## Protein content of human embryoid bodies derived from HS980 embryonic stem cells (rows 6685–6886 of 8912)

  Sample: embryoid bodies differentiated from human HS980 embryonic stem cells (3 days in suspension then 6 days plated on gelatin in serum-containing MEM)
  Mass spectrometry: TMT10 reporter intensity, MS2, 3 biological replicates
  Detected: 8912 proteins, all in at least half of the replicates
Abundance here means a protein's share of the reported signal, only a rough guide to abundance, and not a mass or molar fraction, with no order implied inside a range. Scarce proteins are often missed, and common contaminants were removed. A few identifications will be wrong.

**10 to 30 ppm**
{"Gene": "ABHD4", "Accession": "Q8TB40", "Protein name": "(Lyso)-N-acylphosphatidylethanolamine lipase"}
{"Gene": "ABHD5", "Accession": "Q8WTS1", "Protein name": "1-acylglycerol-3-phosphate O-acyltransferase ABHD5"}
{"Gene": "ADAMTS12", "Accession": "P58397", "Protein name": "A disintegrin and metalloproteinase with thrombospondin motifs 12"}
{"Gene": "ADGRE5", "Accession": "P48960", "Protein name": "Adhesion G protein-coupled receptor E5"}
{"Gene": "ADGRL3", "Accession": "E7EMR3", "Protein name": "Latrophilin-3"}
{"Gene": "ADNP2", "Accession": "Q6IQ32", "Protein name": "Activity-dependent neuroprotector homeobox protein 2"}
{"Gene": "AJUBA", "Accession": "Q96IF1", "Protein name": "LIM domain-containing protein ajuba"}
{"Gene": "ANKRD18A/ANKRD18B", "Accession": "Q8IVF6", "Protein name": "Ankyrin repeat domain-containing protein 18A"}
{"Gene": "ANKRD52", "Accession": "Q8NB46", "Protein name": "Serine/threonine-protein phosphatase 6 regulatory ankyrin repeat subunit C"}
{"Gene": "ATF6", "Accession": "P18850", "Protein name": "Cyclic AMP-dependent transcription factor ATF-6 alpha"}
{"Gene": "ATG4C", "Accession": "Q96DT6", "Protein name": "Cysteine protease ATG4C"}
{"Gene": "ATP2A3", "Accession": "Q93084", "Protein name": "Sarcoplasmic/endoplasmic reticulum calcium ATPase 3"}
{"Gene": "ATP5ME", "Accession": "P56385", "Protein name": "ATP synthase F(0) complex subunit e, mitochondrial"}
{"Gene": "ATP9A", "Accession": "O75110", "Protein name": "Probable phospholipid-transporting ATPase IIA"}
{"Gene": "ATPAF2", "Accession": "Q8N5M1", "Protein name": "ATP synthase mitochondrial F1 complex assembly factor 2"}
{"Gene": "ATXN1L", "Accession": "P0C7T5", "Protein name": "Ataxin-1-like"}
{"Gene": "BARD1", "Accession": "Q99728", "Protein name": "BRCA1-associated RING domain protein 1"}
{"Gene": "BHMT", "Accession": "Q93088", "Protein name": "Betaine--homocysteine S-methyltransferase 1"}
{"Gene": "BLOC1S3", "Accession": "Q6QNY0", "Protein name": "Biogenesis of lysosome-related organelles complex 1 subunit 3"}
{"Gene": "BORCS6", "Accession": "Q96GS4", "Protein name": "BLOC-1-related complex subunit 6"}
{"Gene": "BSCL2", "Accession": "Q96G97", "Protein name": "Seipin"}
{"Gene": "C12orf57", "Accession": "Q99622", "Protein name": "Protein C10"}
{"Gene": "C2CD3", "Accession": "Q4AC94", "Protein name": "C2 domain-containing protein 3"}
{"Gene": "C5orf22", "Accession": "Q49AR2", "Protein name": "UPF0489 protein C5orf22"}
{"Gene": "CA5B", "Accession": "Q9Y2D0", "Protein name": "Carbonic anhydrase 5B, mitochondrial"}
{"Gene": "CA8", "Accession": "P35219", "Protein name": "Carbonic anhydrase-related protein"}
{"Gene": "CARD11", "Accession": "Q9BXL7", "Protein name": "Caspase recruitment domain-containing protein 11"}
{"Gene": "CASP8AP2", "Accession": "Q9UKL3", "Protein name": "CASP8-associated protein 2"}
{"Gene": "CBX8", "Accession": "Q9HC52", "Protein name": "Chromobox protein homolog 8"}
{"Gene": "CCDC92", "Accession": "Q53HC0", "Protein name": "Coiled-coil domain-containing protein 92"}
{"Gene": "CCPG1", "Accession": "Q9ULG6", "Protein name": "Cell cycle progression protein 1"}
{"Gene": "CDO1", "Accession": "Q16878", "Protein name": "Cysteine dioxygenase type 1"}
{"Gene": "CDR2", "Accession": "Q01850", "Protein name": "Cerebellar degeneration-related protein 2"}
{"Gene": "CELSR2", "Accession": "Q9HCU4", "Protein name": "Cadherin EGF LAG seven-pass G-type receptor 2"}
{"Gene": "CENPI", "Accession": "Q92674", "Protein name": "Centromere protein I"}
{"Gene": "CEP120", "Accession": "Q8N960", "Protein name": "Centrosomal protein of 120 kDa"}
{"Gene": "CLK2", "Accession": "P49760", "Protein name": "Dual specificity protein kinase CLK2"}
{"Gene": "CMC2", "Accession": "Q9NRP2", "Protein name": "COX assembly mitochondrial protein 2 homolog"}
{"Gene": "COL22A1", "Accession": "Q8NFW1", "Protein name": "Collagen alpha-1(XXII) chain"}
{"Gene": "CPQ", "Accession": "Q9Y646", "Protein name": "Carboxypeptidase Q"}
{"Gene": "CPXM1", "Accession": "Q96SM3", "Protein name": "Probable carboxypeptidase X1"}
{"Gene": "CSPP1", "Accession": "Q1MSJ5", "Protein name": "Centrosome and spindle pole-associated protein 1"}
{"Gene": "CTU2", "Accession": "Q2VPK5", "Protein name": "Cytoplasmic tRNA 2-thiolation protein 2"}
{"Gene": "CYBRD1", "Accession": "Q53TN4", "Protein name": "Plasma membrane ascorbate-dependent reductase CYBRD1"}
{"Gene": "DAD1", "Accession": "P61803", "Protein name": "Dolichyl-diphosphooligosaccharide--protein glycosyltransferase subunit DAD1"}
{"Gene": "DCAF4", "Accession": "Q8WV16", "Protein name": "DDB1- and CUL4-associated factor 4"}
{"Gene": "DCAF6", "Accession": "Q58WW2", "Protein name": "DDB1- and CUL4-associated factor 6"}
{"Gene": "DERL1", "Accession": "Q9BUN8", "Protein name": "Derlin-1"}
{"Gene": "DIPK2A", "Accession": "Q8NDZ4", "Protein name": "Divergent protein kinase domain 2A"}
{"Gene": "DMAC2", "Accession": "Q9NW81", "Protein name": "Distal membrane-arm assembly complex protein 2"}
{"Gene": "DPY30", "Accession": "Q9C005", "Protein name": "Protein dpy-30 homolog"}
{"Gene": "DVL1/DVL1P1", "Accession": "O14640", "Protein name": "Segment polarity protein dishevelled homolog DVL-1"}
{"Gene": "EEF1AKMT4/EEF1AKMT4-ECE2", "Accession": "P0DPD7", "Protein name": "EEF1A lysine methyltransferase 4"}
{"Gene": "ELP5", "Accession": "Q8TE02", "Protein name": "Elongator complex protein 5"}
{"Gene": "FAM234A", "Accession": "Q9H0X4", "Protein name": "Protein FAM234A"}
{"Gene": "FBXL20", "Accession": "Q96IG2", "Protein name": "F-box/LRR-repeat protein 20"}
{"Gene": "FURIN", "Accession": "P09958", "Protein name": "Furin"}
{"Gene": "FUT11", "Accession": "Q495W5", "Protein name": "GDP-fucose protein O-fucosyltransferase 4"}
{"Gene": "GALNT10", "Accession": "Q86SR1", "Protein name": "Polypeptide N-acetylgalactosaminyltransferase 10"}
{"Gene": "GAMT", "Accession": "Q14353", "Protein name": "Guanidinoacetate N-methyltransferase"}
{"Gene": "GAS6", "Accession": "Q14393", "Protein name": "Growth arrest-specific protein 6"}
{"Gene": "GATM", "Accession": "P50440", "Protein name": "Glycine amidinotransferase, mitochondrial"}
{"Gene": "GEMIN6", "Accession": "Q8WXD5", "Protein name": "Gem-associated protein 6"}
{"Gene": "GPATCH11", "Accession": "Q8N954", "Protein name": "G patch domain-containing protein 11"}
{"Gene": "GPATCH2L", "Accession": "Q9NWQ4", "Protein name": "G patch domain-containing protein 2-like"}
{"Gene": "GPRC5A", "Accession": "Q8NFJ5", "Protein name": "Retinoic acid-induced protein 3"}
{"Gene": "HAL", "Accession": "P42357", "Protein name": "Histidine ammonia-lyase"}
{"Gene": "HSPA12A", "Accession": "O43301", "Protein name": "Heat shock 70 kDa protein 12A"}
{"Gene": "HSPB6", "Accession": "O14558", "Protein name": "Heat shock protein beta-6"}
{"Gene": "HSPBAP1", "Accession": "Q96EW2", "Protein name": "HSPB1-associated protein 1"}
{"Gene": "ID1", "Accession": "P41134", "Protein name": "DNA-binding protein inhibitor ID-1"}
{"Gene": "IDUA", "Accession": "P35475", "Protein name": "Alpha-L-iduronidase"}
{"Gene": "IFT56", "Accession": "A0AVF1", "Protein name": "Intraflagellar transport protein 56"}
{"Gene": "IGDCC4", "Accession": "Q8TDY8", "Protein name": "Immunoglobulin superfamily DCC subclass member 4"}
{"Gene": "KDF1", "Accession": "Q8NAX2", "Protein name": "Keratinocyte differentiation factor 1"}
{"Gene": "LDAF1", "Accession": "Q96B96", "Protein name": "Lipid droplet assembly factor 1"}
{"Gene": "LIAS", "Accession": "O43766", "Protein name": "Lipoyl synthase, mitochondrial"}
{"Gene": "LRIG2", "Accession": "O94898", "Protein name": "Leucine-rich repeats and immunoglobulin-like domains protein 2"}
{"Gene": "LYRM4", "Accession": "Q9HD34", "Protein name": "LYR motif-containing protein 4"}
{"Gene": "MAP9", "Accession": "Q49MG5", "Protein name": "Microtubule-associated protein 9"}
{"Gene": "MARCHF7", "Accession": "Q9H992", "Protein name": "E3 ubiquitin-protein ligase MARCHF7"}
{"Gene": "MARK1", "Accession": "Q9P0L2", "Protein name": "Serine/threonine-protein kinase MARK1"}
{"Gene": "MBD1", "Accession": "Q9UIS9", "Protein name": "Methyl-CpG-binding domain protein 1"}
{"Gene": "MBTPS2", "Accession": "O43462", "Protein name": "Membrane-bound transcription factor site-2 protease"}
{"Gene": "MEA1", "Accession": "Q16626", "Protein name": "Male-enhanced antigen 1"}
{"Gene": "MED26", "Accession": "O95402", "Protein name": "Mediator of RNA polymerase II transcription subunit 26"}
{"Gene": "MEF2D", "Accession": "Q14814", "Protein name": "Myocyte-specific enhancer factor 2D"}
{"Gene": "MFSD10", "Accession": "Q14728", "Protein name": "Major facilitator superfamily domain-containing protein 10"}
{"Gene": "MRM1", "Accession": "Q6IN84", "Protein name": "rRNA methyltransferase 1, mitochondrial"}
{"Gene": "MRPL23", "Accession": "Q16540", "Protein name": "Large ribosomal subunit protein uL23m"}
{"Gene": "MRPL34", "Accession": "Q9BQ48", "Protein name": "Large ribosomal subunit protein bL34m"}
{"Gene": "MRPL42", "Accession": "Q9Y6G3", "Protein name": "Large ribosomal subunit protein mL42"}
{"Gene": "MTCL3", "Accession": "Q5TF21", "Protein name": "Microtubule cross-linking factor 3"}
{"Gene": "MYL4", "Accession": "P12829", "Protein name": "Myosin light chain 4"}
{"Gene": "MYPN", "Accession": "Q86TC9", "Protein name": "Myopalladin"}
{"Gene": "MYSM1", "Accession": "Q5VVJ2", "Protein name": "Deubiquitinase MYSM1"}
{"Gene": "NAA40", "Accession": "Q86UY6", "Protein name": "N-alpha-acetyltransferase 40"}
{"Gene": "NAALAD2", "Accession": "Q9Y3Q0", "Protein name": "N-acetylated-alpha-linked acidic dipeptidase 2"}
{"Gene": "NBR1", "Accession": "Q14596", "Protein name": "Next to BRCA1 gene 1 protein"}
{"Gene": "NDUFB1", "Accession": "O75438", "Protein name": "NADH dehydrogenase [ubiquinone] 1 beta subcomplex subunit 1"}
{"Gene": "NEBL", "Accession": "O76041", "Protein name": "Nebulette"}
{"Gene": "NFATC4", "Accession": "Q14934", "Protein name": "Nuclear factor of activated T-cells, cytoplasmic 4"}
{"Gene": "NGRN", "Accession": "Q9NPE2", "Protein name": "Neugrin"}
{"Gene": "NHS", "Accession": "Q6T4R5", "Protein name": "Actin remodeling regulator NHS"}
{"Gene": "NPAT", "Accession": "Q14207", "Protein name": "Protein NPAT"}
{"Gene": "NTM", "Accession": "Q9P121", "Protein name": "Neurotrimin"}
{"Gene": "NUFIP1", "Accession": "Q9UHK0", "Protein name": "FMR1-interacting protein NUFIP1"}
{"Gene": "OXSM", "Accession": "Q9NWU1", "Protein name": "3-oxoacyl-[acyl-carrier-protein] synthase, mitochondrial"}
{"Gene": "OXTR", "Accession": "P30559", "Protein name": "Oxytocin receptor"}
{"Gene": "PCDHGB6/PCDHGB3", "Accession": "Q9Y5F9", "Protein name": "Protocadherin gamma-B6"}
{"Gene": "PCSK5", "Accession": "Q92824", "Protein name": "Proprotein convertase subtilisin/kexin type 5"}
{"Gene": "PEX11B", "Accession": "O96011", "Protein name": "Peroxisomal membrane protein 11B"}
{"Gene": "PITPNC1", "Accession": "Q9UKF7", "Protein name": "Cytoplasmic phosphatidylinositol transfer protein 1"}
{"Gene": "PKDCC", "Accession": "Q504Y2", "Protein name": "Extracellular tyrosine-protein kinase PKDCC"}
{"Gene": "PKN3", "Accession": "Q6P5Z2", "Protein name": "Serine/threonine-protein kinase N3"}
{"Gene": "POC1A", "Accession": "Q8NBT0", "Protein name": "POC1 centriolar protein homolog A"}
{"Gene": "POLR3H", "Accession": "Q9Y535", "Protein name": "DNA-directed RNA polymerase III subunit RPC8"}
{"Gene": "POLR3K", "Accession": "Q9Y2Y1", "Protein name": "DNA-directed RNA polymerase III subunit RPC10"}
{"Gene": "PPM1E", "Accession": "Q8WY54", "Protein name": "Protein phosphatase 1E"}
{"Gene": "PPP1R13B", "Accession": "Q96KQ4", "Protein name": "Apoptosis-stimulating of p53 protein 1"}
{"Gene": "PPP1R14B", "Accession": "Q96C90", "Protein name": "Protein phosphatase 1 regulatory subunit 14B"}
{"Gene": "PPP1R3B", "Accession": "Q86XI6", "Protein name": "Protein phosphatase 1 regulatory subunit 3B"}
{"Gene": "PPP2R2D", "Accession": "Q66LE6", "Protein name": "Serine/threonine-protein phosphatase 2A 55 kDa regulatory subunit B delta isoform"}
{"Gene": "PPP3CC", "Accession": "P48454", "Protein name": "Serine/threonine-protein phosphatase 2B catalytic subunit gamma isoform"}
{"Gene": "PRKAA2", "Accession": "P54646", "Protein name": "5'-AMP-activated protein kinase catalytic subunit alpha-2"}
{"Gene": "PRKAB2", "Accession": "O43741", "Protein name": "5'-AMP-activated protein kinase subunit beta-2"}
{"Gene": "PRRX2", "Accession": "Q99811", "Protein name": "Paired mesoderm homeobox protein 2"}
{"Gene": "PRXL2B", "Accession": "Q8TBF2", "Protein name": "Prostamide/prostaglandin F synthase"}
{"Gene": "PTDSS2", "Accession": "Q9BVG9", "Protein name": "Phosphatidylserine synthase 2"}
{"Gene": "PVR", "Accession": "P15151", "Protein name": "Poliovirus receptor"}
{"Gene": "PYGO2", "Accession": "Q9BRQ0", "Protein name": "Pygopus homolog 2"}
{"Gene": "RAB39B", "Accession": "Q96DA2", "Protein name": "Ras-related protein Rab-39B"}
{"Gene": "RAB4B", "Accession": "P61018", "Protein name": "Ras-related protein Rab-4B"}
{"Gene": "RAP2A", "Accession": "P10114", "Protein name": "Ras-related protein Rap-2a"}
{"Gene": "RASSF3", "Accession": "Q86WH2", "Protein name": "Ras association domain-containing protein 3"}
{"Gene": "REXO1", "Accession": "Q8N1G1", "Protein name": "RNA exonuclease 1 homolog"}
{"Gene": "RIC8B", "Accession": "Q9NVN3", "Protein name": "Chaperone Ric-8B"}
{"Gene": "RMC1", "Accession": "Q96DM3", "Protein name": "Regulator of MON1-CCZ1 complex"}
{"Gene": "RMI1", "Accession": "Q9H9A7", "Protein name": "RecQ-mediated genome instability protein 1"}
{"Gene": "RNF149", "Accession": "Q8NC42", "Protein name": "E3 ubiquitin-protein ligase RNF149"}
{"Gene": "RRN3", "Accession": "Q9NYV6", "Protein name": "RNA polymerase I-specific transcription initiation factor RRN3"}
{"Gene": "SBF2", "Accession": "Q86WG5", "Protein name": "Myotubularin-related protein 13"}
{"Gene": "SCO2", "Accession": "O43819", "Protein name": "Protein SCO2 homolog, mitochondrial"}
{"Gene": "SELENOI", "Accession": "Q9C0D9", "Protein name": "Ethanolaminephosphotransferase 1"}
{"Gene": "SENP2", "Accession": "Q9HC62", "Protein name": "Sentrin-specific protease 2"}
{"Gene": "SERGEF", "Accession": "Q9UGK8", "Protein name": "Secretion-regulating guanine nucleotide exchange factor"}
{"Gene": "SESN1", "Accession": "Q9Y6P5", "Protein name": "Sestrin-1"}
{"Gene": "SFXN2", "Accession": "Q96NB2", "Protein name": "Sideroflexin-2"}
{"Gene": "SKI", "Accession": "P12755", "Protein name": "Ski oncogene"}
{"Gene": "SLC20A1", "Accession": "Q8WUM9", "Protein name": "Sodium-dependent phosphate transporter 1"}
{"Gene": "SLC31A1", "Accession": "O15431", "Protein name": "High affinity copper uptake protein 1"}
{"Gene": "SLC35A2", "Accession": "P78381", "Protein name": "UDP-galactose translocator"}
{"Gene": "SLC35E1", "Accession": "Q96K37", "Protein name": "Solute carrier family 35 member E1"}
{"Gene": "SLC6A6", "Accession": "P31641", "Protein name": "Sodium- and chloride-dependent taurine transporter"}
{"Gene": "SLC7A6", "Accession": "Q92536", "Protein name": "Y+L amino acid transporter 2"}
{"Gene": "SLC9A6", "Accession": "Q92581", "Protein name": "Sodium/hydrogen exchanger 6"}
{"Gene": "SLFN13", "Accession": "Q68D06", "Protein name": "Schlafen family member 13"}
{"Gene": "SLIT2", "Accession": "O94813", "Protein name": "Slit homolog 2 protein"}
{"Gene": "SMG5", "Accession": "Q9UPR3", "Protein name": "Nonsense-mediated mRNA decay factor SMG5"}
{"Gene": "SMPD1", "Accession": "P17405", "Protein name": "Sphingomyelin phosphodiesterase"}
{"Gene": "SPIN2B/SPIN2A", "Accession": "Q9BPZ2", "Protein name": "Spindlin-2B"}
{"Gene": "SPP1", "Accession": "P10451", "Protein name": "Osteopontin"}
{"Gene": "SRF", "Accession": "P11831", "Protein name": "Serum response factor"}
{"Gene": "STX10", "Accession": "O60499", "Protein name": "Syntaxin-10"}
{"Gene": "SUPT7L", "Accession": "O94864", "Protein name": "STAGA complex 65 subunit gamma"}
{"Gene": "SYNGR1", "Accession": "O43759", "Protein name": "Synaptogyrin-1"}
{"Gene": "SYNPO2", "Accession": "Q9UMS6", "Protein name": "Synaptopodin-2"}
{"Gene": "TADA1", "Accession": "Q96BN2", "Protein name": "Transcriptional adapter 1"}
{"Gene": "TAF11", "Accession": "Q15544", "Protein name": "Transcription initiation factor TFIID subunit 11"}
{"Gene": "TDG", "Accession": "Q13569", "Protein name": "G/T mismatch-specific thymine DNA glycosylase"}
{"Gene": "TFPI", "Accession": "P10646", "Protein name": "Tissue factor pathway inhibitor"}
{"Gene": "TGFBR2", "Accession": "P37173", "Protein name": "TGF-beta receptor type-2"}
{"Gene": "TGS1", "Accession": "Q96RS0", "Protein name": "Trimethylguanosine synthase"}
{"Gene": "THBS4", "Accession": "P35443", "Protein name": "Thrombospondin-4"}
{"Gene": "TMED1", "Accession": "Q13445", "Protein name": "Transmembrane emp24 domain-containing protein 1"}
{"Gene": "TMEM115", "Accession": "Q12893", "Protein name": "Transmembrane protein 115"}
{"Gene": "TMEM63B", "Accession": "Q5T3F8", "Protein name": "Mechanosensitive cation channel TMEM63B"}
{"Gene": "TMUB2", "Accession": "Q71RG4", "Protein name": "Transmembrane and ubiquitin-like domain-containing protein 2"}
{"Gene": "TRAM2", "Accession": "Q15035", "Protein name": "Translocating chain-associated membrane protein 2"}
{"Gene": "TSEN54", "Accession": "Q7Z6J9", "Protein name": "tRNA-splicing endonuclease subunit Sen54"}
{"Gene": "TSPAN9", "Accession": "O75954", "Protein name": "Tetraspanin-9"}
{"Gene": "TTC13", "Accession": "Q8NBP0", "Protein name": "Tetratricopeptide repeat protein 13"}
{"Gene": "UBIAD1", "Accession": "Q9Y5Z9", "Protein name": "UbiA prenyltransferase domain-containing protein 1"}
{"Gene": "USP38", "Accession": "Q8NB14", "Protein name": "Ubiquitin carboxyl-terminal hydrolase 38"}
{"Gene": "USP40", "Accession": "Q9NVE5", "Protein name": "Ubiquitin carboxyl-terminal hydrolase 40"}
{"Gene": "VMA21", "Accession": "Q3ZAQ7", "Protein name": "Vacuolar ATPase assembly integral membrane protein VMA21"}
{"Gene": "WDR19", "Accession": "Q8NEZ3", "Protein name": "WD repeat-containing protein 19"}
{"Gene": "WFDC2", "Accession": "Q14508", "Protein name": "WAP four-disulfide core domain protein 2"}
{"Gene": "WRAP53", "Accession": "Q9BUR4", "Protein name": "Telomerase Cajal body protein 1"}
{"Gene": "XAGE2", "Accession": "Q96GT9", "Protein name": "X antigen family member 2"}
{"Gene": "XIRP2", "Accession": "A4UGR9", "Protein name": "Xin actin-binding repeat-containing protein 2"}
{"Gene": "XPR1", "Accession": "Q9UBH6", "Protein name": "Solute carrier family 53 member 1"}
{"Gene": "ZBTB14", "Accession": "O43829", "Protein name": "Zinc finger and BTB domain-containing protein 14"}
{"Gene": "ZBTB21", "Accession": "Q9ULJ3", "Protein name": "Zinc finger and BTB domain-containing protein 21"}
{"Gene": "ZBTB34", "Accession": "Q8NCN2", "Protein name": "Zinc finger and BTB domain-containing protein 34"}
{"Gene": "ZFP91", "Accession": "Q96JP5", "Protein name": "E3 ubiquitin-protein ligase ZFP91"}
{"Gene": "ZNF507", "Accession": "Q8TCN5", "Protein name": "Zinc finger protein 507"}
{"Gene": "ZNF629", "Accession": "Q9UEG4", "Protein name": "Zinc finger protein 629"}
{"Gene": "ZNF740", "Accession": "Q8NDX6", "Protein name": "Zinc finger protein 740"}
{"Gene": "ZNF770", "Accession": "Q6IQ21", "Protein name": "Zinc finger protein 770"}
{"Gene": "ZNF800", "Accession": "Q2TB10", "Protein name": "Zinc finger protein 800"}
{"Gene": "ZNHIT2", "Accession": "Q9UHR6", "Protein name": "Zinc finger HIT domain-containing protein 2"}